LOC100216780 Photosynthetic NDH subunit of subcomplex B 2 chloroplastic in Zea mays [B4FJP7]

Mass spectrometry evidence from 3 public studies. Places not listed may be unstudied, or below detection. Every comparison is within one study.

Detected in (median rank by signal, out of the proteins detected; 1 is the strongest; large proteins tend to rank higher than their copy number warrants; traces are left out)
* leaf: rank 670 of 1500 (3 studies, 130 to 1000)

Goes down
* leaves of popcorn maize seedlings of the osmotic-tolerant inbred line 1824-2; PEG osmotic stress vs control in tolerant line: quantified only in Tolerant control (n=3)
* leaves of popcorn maize seedlings of the osmotic-sensitive inbred line 1877-3; PEG osmotic stress vs control in sensitive line: quantified only in Sensitive control (n=3)